LMOD1 (WH2 domain-containing protein), Gallus gallus

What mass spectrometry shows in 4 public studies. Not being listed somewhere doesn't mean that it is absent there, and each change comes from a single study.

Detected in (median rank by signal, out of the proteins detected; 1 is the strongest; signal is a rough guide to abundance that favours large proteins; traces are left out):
- embryonic fibroblasts; #560 of 2300 (1 study)
- bursa of Fabricius (Gallus gallus with Reticuloendotheliosis virus); #2200 of 5600 (1 study)
- chondrogenic micromass culture; #2500 of 5900 (1 study)

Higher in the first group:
- chondrogenic micromass cultures from chicken embryonic limb bud chondroprogenitor cells; day 15 vs day 1 of chondrogenic culture: 2.8× (n=3)
- chondrogenic micromass cultures from chicken embryonic limb bud chondroprogenitor cells; day 6 vs day 1 of chondrogenic culture: 3.4× (n=3)

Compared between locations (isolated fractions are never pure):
- Gallus gallus embryo cells; migrasomes (collagen) vs cell body: 1.4× higher (n=3)